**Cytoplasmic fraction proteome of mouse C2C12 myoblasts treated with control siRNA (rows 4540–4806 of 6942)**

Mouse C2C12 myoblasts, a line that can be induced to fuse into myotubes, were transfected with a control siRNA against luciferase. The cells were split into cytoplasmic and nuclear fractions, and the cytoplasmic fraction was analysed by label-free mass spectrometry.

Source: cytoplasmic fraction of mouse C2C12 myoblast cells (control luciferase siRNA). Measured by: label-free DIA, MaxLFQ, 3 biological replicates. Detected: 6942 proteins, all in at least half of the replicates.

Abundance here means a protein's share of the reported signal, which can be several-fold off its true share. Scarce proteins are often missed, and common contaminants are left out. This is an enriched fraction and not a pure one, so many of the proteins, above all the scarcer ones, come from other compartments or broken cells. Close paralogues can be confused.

Igf1r (Insulin-like growth factor 1 receptor): 19 ppm; Tatdn1 (Deoxyribonuclease TATDN1): 19 ppm; Synrg (Synergin gamma): 19 ppm; Wdr13 (WD repeat-containing protein 13): 19 ppm; Erlin1 (Erlin-1): 19 ppm; Znf148 (Zinc finger protein 148): 19 ppm; Runx1 (Runt-related transcription factor 1): 19 ppm; Mtr (Methionine synthase): 19 ppm; Oard1 (ADP-ribose glycohydrolase OARD1): 19 ppm; Hoxc10 (Homeobox protein Hox-C10): 19 ppm; Galns (N-acetylgalactosamine-6-sulfatase): 19 ppm; Rmnd5a (E3 ubiquitin-protein ligase RMND5A): 19 ppm.
Pde4dip (Myomegalin): 19 ppm; Cenpe (Centromere-associated protein E): 19 ppm; Aldh5a1 (Succinate-semialdehyde dehydrogenase, mitochondrial): 19 ppm; Arhgap18 (Rho GTPase-activating protein 18): 19 ppm; Safb2 (Scaffold attachment factor B2): 19 ppm; Gtse1 (G2 and S phase-expressed protein 1): 19 ppm; Gtf3c3 (General transcription factor IIIC, polypeptide 3): 19 ppm; Ddx49 (Probable ATP-dependent RNA helicase DDX49): 19 ppm; P2rx4 (P2X purinoceptor 4): 19 ppm; Synj1 (Synaptojanin-1): 19 ppm; Vav3 (Guanine nucleotide exchange factor VAV3): 19 ppm; Htatsf1 (17S U2 SnRNP complex component HTATSF1): 19 ppm.
Taf2 (Transcription initiation factor TFIID subunit 2): 19 ppm; Dtd1 (D-aminoacyl-tRNA deacylase 1): 19 ppm; Tcf25 (Ribosome quality control complex subunit TCF25): 19 ppm; Leng8 (Leukocyte receptor cluster member 8 homolog): 19 ppm; St6galnac4 (Alpha-N-acetyl-neuraminyl-2,3-beta-galactosyl-1,3-N-acetyl-galactosaminide alpha-2,6-sialyltransferase): 19 ppm; Ift140 (Intraflagellar transport protein 140 homolog): 19 ppm; Ilrun (Protein ILRUN): 19 ppm; Hnrnpul2 (Heterogeneous nuclear ribonucleoprotein U-like protein 2): 19 ppm; Ccdc91 (Coiled-coil domain-containing protein 91): 19 ppm; Rab32 (Ras-related protein Rab-32): 19 ppm; Dkc1 (H/ACA ribonucleoprotein complex subunit DKC1): 19 ppm; Ttf2 (Transcription termination factor 2): 19 ppm.
Ddx10 (Probable ATP-dependent RNA helicase DDX10): 19 ppm; Ube2c (Ubiquitin-conjugating enzyme E2 C): 19 ppm; Fam120c (Constitutive coactivator of PPAR-gamma-like protein 2): 19 ppm; Hacd2 (Very-long-chain (3R)-3-hydroxyacyl-CoA dehydratase 2): 19 ppm, detected in 2 of 3; Wdfy1 (WD repeat and FYVE domain-containing protein 1): 19 ppm; Kat7 (Histone acetyltransferase KAT7): 19 ppm; Cox15 (Heme A synthase COX15): 19 ppm; Cdk19 (Cyclin-dependent kinase 19): 19 ppm; Pomgnt1 (Protein O-linked-mannose beta-1,2-N-acetylglucosaminyltransferase 1): 19 ppm; Kiaa2013 (Uncharacterized protein KIAA2013): 19 ppm; Flad1 (FAD synthase): 19 ppm; Tdg (G/T mismatch-specific thymine DNA glycosylase): 19 ppm.
Ppif (Peptidyl-prolyl cis-trans isomerase F, mitochondrial): 19 ppm; Uvrag (UV radiation resistance-associated protein): 19 ppm; Mmaa (Methylmalonic aciduria type A homolog, mitochondrial): 19 ppm; Mrps18b (Small ribosomal subunit protein mS40): 19 ppm; Thoc1 (THO complex subunit 1): 19 ppm; Ptdss1 (Phosphatidylserine synthase 1): 19 ppm; Slc20a2 (Sodium-dependent phosphate transporter 2): 19 ppm; Sirt6 (NAD-dependent protein deacylase sirtuin-6): 19 ppm; Tbl1xr1 (F-box-like/WD repeat-containing protein TBL1XR1): 19 ppm; Spag5 (Sperm-associated antigen 5): 19 ppm; Xiap (E3 ubiquitin-protein ligase XIAP): 19 ppm; Dag1 (Dystroglycan 1): 19 ppm.
Sipa1 (Signal-induced proliferation-associated protein 1): 19 ppm; Hook2 (Protein Hook homolog 2): 19 ppm; Ttpal (Alpha-tocopherol transfer protein-like): 19 ppm; Dtd2 (D-aminoacyl-tRNA deacylase 2): 19 ppm; Acap3 (Arf-GAP with coiled-coil, ANK repeat and PH domain-containing protein): 19 ppm; Cherp (Calcium homeostasis endoplasmic reticulum protein): 19 ppm; Ikbip (Inhibitor of nuclear factor kappa-B kinase-interacting protein): 19 ppm; Abhd1 (Protein ABHD1): 19 ppm; Enah (Protein enabled homolog): 19 ppm; Slc4a2 (Anion exchange protein 2): 19 ppm; Abcb1b (ATP-dependent translocase ABCB1): 19 ppm; Rad51ap1 (RAD51-associated protein 1): 19 ppm.
Nat10 (RNA cytidine acetyltransferase): 19 ppm; Tead1 (Transcriptional enhancer factor TEF-1): 19 ppm; Tyw1 (S-adenosyl-L-methionine-dependent tRNA 4-demethylwyosine synthase TYW1): 19 ppm; Pik3ca (Phosphatidylinositol 4,5-bisphosphate 3-kinase catalytic subunit alpha isoform): 19 ppm; Nudt16l1 (Tudor-interacting repair regulator protein): 19 ppm; Tra2a (Transformer-2 protein homolog alpha): 19 ppm; Pcbp3 (Poly(rC)-binding protein 3): 19 ppm; Plxnd1 (Plexin-D1): 19 ppm; Traf6 (TNF receptor-associated factor 6): 19 ppm; Scaper (S phase cyclin A-associated protein in the ER): 19 ppm; Timm17b (Mitochondrial import inner membrane translocase subunit Tim17-B): 19 ppm; Ptpn6 (Tyrosine-protein phosphatase non-receptor type 6): 19 ppm.
Helz (Probable helicase with zinc finger domain): 19 ppm; Acad11 (Acyl-CoA dehydrogenase family member 11): 19 ppm; Tsc2 (Tuberin): 19 ppm; Fam20c (Extracellular serine/threonine protein kinase FAM20C): 19 ppm; Nubpl (Iron-sulfur cluster transfer protein NUBPL): 19 ppm; Morc3 (MORC family CW-type zinc finger protein 3): 19 ppm; Fbln1 (Fibulin-1): 19 ppm; Neu1 (Sialidase-1): 19 ppm; Ndufaf1 (Complex I intermediate-associated protein 30, mitochondrial): 19 ppm; Rbpms2 (RNA-binding protein with multiple splicing 2): 19 ppm; Pdk4 ([Pyruvate dehydrogenase (acetyl-transferring)] kinase isozyme 4, mitochondrial): 19 ppm; Gmpr (GMP reductase 1): 19 ppm.
Mastl (Serine/threonine-protein kinase greatwall): 19 ppm; Rftn2 (Raftlin-2): 19 ppm; Gins1 (DNA replication complex GINS protein PSF1): 19 ppm; Jpt1 (Jupiter microtubule associated homolog 1): 19 ppm; Nckipsd (NCK-interacting protein with SH3 domain): 19 ppm; Pick1 (PRKCA-binding protein): 19 ppm; Ubqln2 (Ubiquilin-2): 19 ppm; Rtn4ip1 (NAD(P)H oxidoreductase RTN4IP1, mitochondrial): 19 ppm; Osmr (Oncostatin-M-specific receptor subunit beta): 19 ppm; Mtatp6 (ATP synthase F(0) complex subunit a): 19 ppm; Desi2 (Deubiquitinase DESI2): 19 ppm; Polr2g (DNA-directed RNA polymerase II subunit RPB7): 19 ppm.
Seh1l (Nucleoporin SEH1): 19 ppm; Fbxl15 (F-box/LRR-repeat protein 15): 19 ppm; Nudt14 (Uridine diphosphate glucose pyrophosphatase NUDT14): 19 ppm; Rnaset2a (Ribonuclease T2-A): 19 ppm; Aftph (Aftiphilin): 19 ppm; Itpr1 (Inositol 1,4,5-trisphosphate-gated calcium channel ITPR1): 19 ppm; Smpd4 (Sphingomyelin phosphodiesterase 4): 19 ppm; Bcas3 (BCAS3 microtubule associated cell migration factor): 19 ppm; Bud23 (18S rRNA (guanine-N(7))-methyltransferase): 19 ppm; Nfatc2ip (NFATC2-interacting protein): 19 ppm; Ghitm (Growth hormone-inducible transmembrane protein): 19 ppm; Jmy (Junction-mediating and -regulatory protein): 19 ppm.
Tusc1 (Tumor suppressor candidate gene 1 protein homolog): 19 ppm; Prorsd1 (Prolyl-tRNA synthetase associated domain-containing protein 1): 19 ppm; Fbxo3 (F-box only protein 3): 19 ppm; Rpp38 (Ribonuclease P protein subunit p38): 19 ppm; Wdr62 (WD repeat-containing protein 62): 19 ppm; Pygo2 (Pygopus 2): 19 ppm; Ccnk (Cyclin-K): 19 ppm; Qpctl (Glutaminyl-peptide cyclotransferase-like protein): 19 ppm; Ptcd1 (Pentatricopeptide repeat-containing protein 1, mitochondrial): 19 ppm; Vars2 (Valine--tRNA ligase, mitochondrial): 19 ppm; Pqbp1 (Polyglutamine-binding protein 1): 19 ppm; Pcmtd1 (Protein-L-isoaspartate O-methyltransferase domain-containing protein 1): 19 ppm.
Obi1 (ORC ubiquitin ligase 1): 19 ppm; Fmn1 (Formin-1): 18 ppm; Rab11fip1 (Rab11 family-interacting protein 1): 18 ppm; Vps13a (Intermembrane lipid transfer protein VPS13A): 18 ppm; Alg3 (Dol-P-Man:Man(5)GlcNAc(2)-PP-Dol alpha-1,3-mannosyltransferase): 18 ppm; Edil3 (EGF-like repeat and discoidin I-like domain-containing protein 3): 18 ppm; Pnma8b (PNMA family member 8B): 18 ppm; Dusp9 (Dual specificity protein phosphatase): 18 ppm; Ehbp1 (EH domain-binding protein 1): 18 ppm; Synpo2 (Synaptopodin-2): 18 ppm; Yju2 (Splicing factor YJU2): 18 ppm; Tle1 (Transducin-like enhancer protein 1): 18 ppm.
Tbc1d25 (TBC1 domain family member 25): 18 ppm; Ccdc137 (Coiled-coil domain-containing protein 137): 18 ppm; Gtpbp6 (Putative GTP-binding protein 6): 18 ppm; Dgke (Diacylglycerol kinase epsilon): 18 ppm; Ltbp1 (Latent-transforming growth factor beta-binding protein 1): 18 ppm; Fam162a (Protein FAM162A): 18 ppm; Cdc42bpa (Serine/threonine-protein kinase MRCK alpha): 18 ppm; Farp2 (FERM, ARHGEF and pleckstrin domain-containing protein 2): 18 ppm; Ajuba (LIM domain-containing protein ajuba): 18 ppm; Pwwp3a (PWWP domain-containing DNA repair factor 3A): 18 ppm; Tab2 (TGF-beta-activated kinase 1 and MAP3K7-binding protein 2): 18 ppm; Twsg1 (Twisted gastrulation protein homolog 1): 18 ppm.
Grpel2 (GrpE protein homolog 2, mitochondrial): 18 ppm; Bmp2k (BMP-2-inducible protein kinase): 18 ppm; Adprs (ADP-ribosylhydrolase ARH3): 18 ppm; Manba (Beta-mannosidase): 18 ppm; Sesn1 (Sestrin-1): 18 ppm; Nup153 (Nuclear pore complex protein Nup153): 18 ppm; Asf1a (Histone chaperone ASF1A): 18 ppm; Adat3 (Probable inactive tRNA-specific adenosine deaminase-like protein 3): 18 ppm; Fn3krp (Ketosamine-3-kinase): 18 ppm; Galc (Galactocerebrosidase): 18 ppm; Smug1 (Single-strand selective monofunctional uracil DNA glycosylase): 18 ppm; Ift122 (Intraflagellar transport protein 122 homolog): 18 ppm.
Gemin2 (Gem-associated protein 2): 18 ppm; Mpv17 (Mitochondrial inner membrane protein Mpv17): 18 ppm; Ears2 (Nondiscriminating glutamyl-tRNA synthetase EARS2, mitochondrial): 18 ppm; Parp9 (Protein mono-ADP-ribosyltransferase PARP9): 18 ppm; Hdac10 (Polyamine deacetylase HDAC10): 18 ppm; Cspg4 (Chondroitin sulfate proteoglycan 4): 18 ppm; Dcp1a (mRNA-decapping enzyme 1A): 18 ppm; Ccs (Copper chaperone for superoxide dismutase): 18 ppm; Ipo13 (Importin-13): 18 ppm; Gpatch11 (G patch domain-containing protein 11): 18 ppm; Ifi47 (GTP-binding protein): 18 ppm; Smg5 (Nonsense-mediated mRNA decay factor SMG5): 18 ppm.
Eef1akmt2 (EEF1A lysine methyltransferase 2): 18 ppm; Atp5mk (ATP synthase F(0) complex subunit k, mitochondrial): 18 ppm; Ogfr (Opioid growth factor receptor): 18 ppm; Fam83d (Protein FAM83D): 18 ppm; Herc1 (HECT and RLD domain-containing E3 ubiquitin protein ligase family member 1): 18 ppm; Pard3 (Partitioning defective 3 homolog): 18 ppm; Bud13 (BUD13 homolog): 18 ppm; Dtnbp1 (Dysbindin): 18 ppm; Nsmce2 (E3 SUMO-protein ligase NSE2): 18 ppm; Nhlrc3 (NHL repeat-containing protein 3): 18 ppm; Utp25 (U3 small nucleolar RNA-associated protein 25 homolog): 18 ppm; Orc5 (Origin recognition complex subunit 5): 18 ppm.
Shq1 (Protein SHQ1 homolog): 18 ppm; Scarf2 (Scavenger receptor class F member 2): 18 ppm; Rab4a (Ras-related protein Rab-4A): 18 ppm; Q8VE95 (UPF0598 protein C8orf82 homolog): 18 ppm; Atrn (Attractin): 18 ppm; Cep170b (Centrosomal protein of 170 kDa protein B): 18 ppm; Slc39a10 (Zinc transporter ZIP10): 18 ppm; Add3 (Gamma-adducin): 18 ppm; Atg2a (Autophagy-related protein 2 homolog A): 18 ppm; Iqcb1 (IQ calmodulin-binding motif-containing protein 1): 18 ppm; Pxdn (Peroxidasin homolog): 18 ppm; Ppt2 (Lysosomal thioesterase PPT2): 18 ppm.
Zcchc4 (rRNA N(6)-adenosine-methyltransferase ZCCHC4): 18 ppm; Eif4e3 (Eukaryotic translation initiation factor 4E type 3): 18 ppm; Wdr91 (WD repeat-containing protein 91): 18 ppm; Spryd7 (SPRY domain-containing protein 7): 18 ppm; Mettl5 (rRNA N(6)-adenosine-methyltransferase METTL5): 18 ppm; Slc9a9 (Sodium/hydrogen exchanger 9): 18 ppm; Rmc1 (Regulator of MON1-CCZ1 complex): 18 ppm; Nectin2 (Nectin-2): 18 ppm; Pld2 (Phospholipase D2): 18 ppm; Colec12 (Collectin-12): 18 ppm; Hs2st1 (Heparan sulfate 2-O-sulfotransferase 1): 18 ppm; Hectd4 (HECT domain E3 ubiquitin protein ligase 4): 18 ppm.
Nid2 (Nidogen-2): 18 ppm; Malsu1 (Mitochondrial assembly of ribosomal large subunit protein 1): 18 ppm; Gja1 (Gap junction alpha-1 protein): 18 ppm; Utp18 (U3 small nucleolar RNA-associated protein 18 homolog): 18 ppm; Nsun6 (tRNA (cytosine(72)-C(5))-methyltransferase NSUN6): 18 ppm; Tnfrsf10b (Tumor necrosis factor receptor superfamily member 10B): 18 ppm; Oxnad1 (Oxidoreductase NAD-binding domain-containing protein 1): 18 ppm; Rab28 (Ras-related protein Rab-28): 18 ppm; Jmjd1c (Probable JmjC domain-containing histone demethylation protein 2C): 18 ppm; Epb41 (Protein 4.1): 18 ppm; Trir (Telomerase RNA component interacting RNase): 18 ppm, detected in 2 of 3; Heatr1 (HEAT repeat-containing protein 1): 18 ppm.
B4galnt1 (Beta-1,4 N-acetylgalactosaminyltransferase 1): 18 ppm; Gk (Glycerol kinase): 18 ppm; Atp2b2 (Plasma membrane calcium-transporting ATPase 2): 18 ppm; Ythdc2 (3'-5' RNA helicase YTHDC2): 18 ppm; Oxsm (3-oxoacyl-[acyl-carrier-protein] synthase, mitochondrial): 18 ppm; Ap5z1 (AP-5 complex subunit zeta-1): 18 ppm; Efnb1 (Ephrin-B1): 18 ppm; Leo1 (RNA polymerase-associated protein LEO1): 18 ppm; Trim2 (Tripartite motif-containing protein 2): 18 ppm; Plcg2 (1-phosphatidylinositol 4,5-bisphosphate phosphodiesterase gamma-2): 18 ppm; Lrrc14 (Leucine-rich repeat-containing protein 14): 18 ppm; Bub1b (Mitotic checkpoint serine/threonine-protein kinase BUB1 beta): 18 ppm.
Lmnb2 (Lamin-B2): 18 ppm; Gpr108 (Protein GPR108): 18 ppm; Nfx1 (Transcriptional repressor NF-X1): 18 ppm; Casc3 (Protein CASC3): 18 ppm; Arhgef19 (Rho guanine nucleotide exchange factor 19): 18 ppm; Mettl21A (Protein N-lysine methyltransferase METTL21A): 18 ppm; Tmem9b (Transmembrane protein 9B): 18 ppm; Gpsm2 (G-protein-signaling modulator 2): 18 ppm; Dnaja4 (DnaJ homolog subfamily A member 4): 18 ppm; Hmgn2 (Non-histone chromosomal protein HMG-17): 18 ppm, detected in 2 of 3; Fkbp14 (Peptidyl-prolyl cis-trans isomerase FKBP14): 18 ppm; Ttc33 (Tetratricopeptide repeat protein 33): 18 ppm.
H1-1 (Histone H1.1): 18 ppm; Top2b (DNA topoisomerase 2-beta): 17 ppm; Taok2 (Serine/threonine-protein kinase TAO2): 17 ppm; Clcn3 (H(+)/Cl(-) exchange transporter 3): 17 ppm; Fam118b (Protein FAM118B): 17 ppm; Shfl (Shiftless antiviral inhibitor of ribosomal frameshifting protein homolog): 17 ppm; Mfsd1 (Lysosomal dipeptide transporter MFSD1): 17 ppm; Urm1 (Ubiquitin-related modifier 1): 17 ppm; Med23 (Mediator of RNA polymerase II transcription subunit 23): 17 ppm; Trmt61a (tRNA (adenine(58)-N(1))-methyltransferase catalytic subunit TRMT61A): 17 ppm; Zc3h18 (Zinc finger CCCH domain-containing protein 18): 17 ppm; Abhd11 (sn-1-specific diacylglycerol lipase ABHD11): 17 ppm.
Ciao2a (Cytosolic iron-sulfur assembly component 2A): 17 ppm; Fam171a1 (Family with sequence similarity 171, member A1): 17 ppm; Polrmt (DNA-directed RNA polymerase, mitochondrial): 17 ppm.